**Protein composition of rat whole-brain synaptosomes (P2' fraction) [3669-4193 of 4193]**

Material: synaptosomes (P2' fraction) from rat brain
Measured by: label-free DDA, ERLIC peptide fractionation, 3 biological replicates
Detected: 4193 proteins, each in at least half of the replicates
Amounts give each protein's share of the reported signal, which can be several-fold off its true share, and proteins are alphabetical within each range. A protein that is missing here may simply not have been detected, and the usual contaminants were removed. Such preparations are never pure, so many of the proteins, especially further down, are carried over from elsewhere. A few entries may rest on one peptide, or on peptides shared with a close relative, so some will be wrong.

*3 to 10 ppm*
Aars2; Abracl; Acad11; Adamts6; Adck5; Adgrg1; Adi1; Ago1; Ahdc1; Alad; Alyref; Amacr; Ankmy2; Ankrd13d; Ankrd34a; Ano10; Ano8; Anxa2; Ap1g2; Arhgap10; Arhgap12; Arhgef11.
Arl1; Arpin; Aspa; Atg2b; Atl3; Atp7b; Atxn2; Atxn7; Baalc; Bax; Bcar1; Bckdk; Bcl2l2; Bloc1s2; Borcs5; Brcc3; Camsap1; Cast; Cbl; Ccdc124; Ccdc25; Cdc42ep1.
Cdh12; Cdh20; Cdh7; Celsr2; Chdh; Chm; Clcn7; Cldn10; Clstn3; Cntn3; Commd9; Copz1; Cox11; Cpeb3; Cpt1c; Crabp1; Crebbp; Cryl1; Csmd1; Ctps1; Ctsz; Cx3cl1.
Cxcl14; Daglb; Dennd4b; Dfna5; Dnajb14; Dpm3; Dusp15; Edf1; Egfr; Ei24; Eif2b4; Eif3g; Eif3l; Elavl2; Emc10; Eml4; Erbb4; Esyt1; Esyt2; Fam3c; Fam73a; Fam98a.
Fbxo7; Ferry3; Fez1; Fgfr1op2; Fgg; Foxred1; Gabarap; Galc; Galm; Galnt2; Gamt; Gbp1; Gca; Gfra1; Gmppa; Gopc; Gosr1; Gpc4; Gpc6; Gpr161; Gpr162; Grik5.
Grk6; Guf1; Hacl1; Heatr5b; Hectd3; Herc1; Hhatl; Hnrnpa2b1; Hnrnpu; Hoga1; Hspbp1; Hypk; Igsf11; Igsf3; Igsf9b; Il1rap; Impdh2; Itch; Itga6; Jam2; Jph3; Kcnb1.
Kcnb2; Kcnh1; Kcnip3; Kctd4; Kif1bp; Lamb2; Ldhd; Lgi4; Lgmn; Lgr5; Lims1; Lipt1; LOC100910137; LOC100911305; LOC100912445; LOC685590; LOC690000; Lrfn2; Lrrfip1; Map2k7; Mb21d2; Mcoln1.
Mctp1; Memo1; Mertk; Metap1d; Metap2; Mfge8; Mpzl1; Mtif3; Myadml2; Nae1; Naga; Napepld; Nav3; Nck1; Ncoa7; Ndufaf6; Nectin3; Nell2; Nemf; Nqo1; Nrbp1; Nudt5.
Nxn; Nxph1; Nyap2; Otud5; Palm3; Pbxip1; Pcdh17; Pelo; Pex16; Pgm2; Plekha1; Plxdc2; Pmch; Pon2; Ppp1r14b; Ppp1r16a; Ppp1r16b; Ppp6r1; Ppp6r3; Prkag2; Prkg2; Prorp.
Psph; Ptgds; Ptpn14; Ptprj; Rad23a; Ranbp6; Rapgef1; Rfx2; RGD1307100; RGD1310429; RGD1310769; RGD1311345; RGD1359108; RGD1559441; RGD1560784; Rgs12; Rnf114; Robo1; Rpl21l3; Rpl39; Rtn4r; Rundc3b.
Scn4b; Scrib; Sdf2; Sec61b; Selenbp1; Selenof; Sema4f; Sf1; Sipa1l2; Slc22a12; Slc22a17; Slc24a4; Slc25a15; Slc29a2; Slc35f6; Slc7a4; Slco1c1; Slit1; Slitrk1; Smim8; Smpd1; Smpd2.
Sos1; Speg; Sphkap; Srp54; Srpk2; Sstr2; Stard7; Stat1; Syvn1; Tab1; Tax1bp1; Tbc1d15; Tbcc; Tbck; Tbl2; Thnsl2; Tkfc; Tmed9; Tmeff2; Tmem109; Tmem141; Tmem41b.
Tmem43; Tmem63c; Tnks1bp1; Tnrc6a; Tns1; Trim29; Trove2; Tsc1; Tsc22d3; Tsnax; Ttc1; Tubgcp3; Tyro3; Ube2f; Ube2i; Ube2j1; Ube3c; Ube4a; Ubl7; Ubxn2b; Ugt8; Uhrf1bp1.
Unc5c; Usp4; Usp47; Vps25; Xkr4; Xkr7; Xpo5; Zc4h2; Zfp939; Zfpl1; Zfyve21.

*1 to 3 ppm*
Abca2; Abcb6; Abcf3; Ace3; Acox3; Adra2a; Aldh1l2; Amfr; Ankrd24; Aqp1; Arhgap33; Arhgef10l; Atrnl1; Azi2; Bag3; Bicd1; Cacna1g; Cacng4.
Car11; Carhsp1; Cbarp; Ccdc181; Ccdc85c; Ccm2; Cep350; Cers6; Ciao1; Clmp; Cnot9; Commd1; Commd7; Copg2; Cox17; Crlf3; Ctnna3; Ctnnal1.
Cyp51a1; Daam2; Ddrgk1; Ddx39b; Dennd11; Dhx30; Dnlz; Dpm1; Dpp9; Dvl1; Edil3; Efnb1; Eif2b1; Eif3f; Entpd3; Eps15; Ercc6; Esf1.
Fads1; Faf1; Fam110b; Fam175b; Fam189a1; Fam98c; Far1; Fat1; Fgfr1; Fitm2; Fkbp15; Fosl2; Frmd8; Fus; Fut8; Gba2; Gfod1; Gjc2.
Gns; Gtpbp3; Hcfc1; Hid1; Hnrnpdl; Hook3; Iars; Ifi35; Immp1l; Inf2; Iqcb1; Itgb4; Itpkc; Kcna6; Kdelr1; Lingo2; Lmtk3; LOC103691013.
LOC688708; Lsm14a; Lsm7; Matn4; Mbnl1; Mcur1; Mfng; Mief1; Mios; Mkrn2; Naa10; Naa50; Nab2; Nbas; Ncl; Nenf; Npc1; Npdc1.
Nploc4; Nrd1; Nub1; Nudt4; Nudt8; Ogfr; Oscp1; Pcdha3; Pdlim4; Peak1; Per3; Pex12; Pex6; Pfkfb2; Phyh; Pigs; Pir; Pja1.
Plekhb2; Plppr5; Poglut1; Ppip5k1; Ppp1r12b; Q4G008 (Uncharacterized protein KIAA0930 homolog); Q5XII8 (Protein C1orf43 homolog); Rab27a; Rabgef1; Ralbp1; Rasgef1a; Rbbp4; Rbfa; Rell1; Rem2; RGD1305938; RGD1309821; RGD1561662.
Rnf31; Rnf34; Samd14; Sardh; Sec24a; Sec24b; Sec63; Sel1l; Sema4b; Sfpq; Sgpl1; Sh2d5; Sh3bgrl2; Sh3pxd2a; Slc15a4; Slc25a35; Slc41a3; Slc6a5.
Slco1a6; Snx15; Spata2; Spry2; Sra1; Srp14; Srp68; Stk38l; Sts; Stx3; Stx5; Sub1; Sumo1; Syt9; Tbc1d13; Tbc1d9b; Tefm; Tial1.
Tiam1; Tmem106b; Tmem151a; Tmem243; Tmem258b; Tmem261; Tmem266; Tmem41a; Tor1aip2; Tph2; Trappc12; Trpv4; Ttl; Ubac1; Ufl1; Urod; Uros; Usp24.
Vip; Vstm2a; Wdr45; Xkr6; Yif1b; Zcchc10; Zfand2b; Znf365.

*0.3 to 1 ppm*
Acp2; Api5; Arhgap6; Cntn6; Crbn; Esrp2; Fcho2; LOC103694865; Manba; Nos1ap; Prkra; Ptpn12; Qtrt1.
Rit2; Scfd2; Shd; Spred3; Tcea1; Tmem2; Tmem245; Ulk3.

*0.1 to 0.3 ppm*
Cacna1d.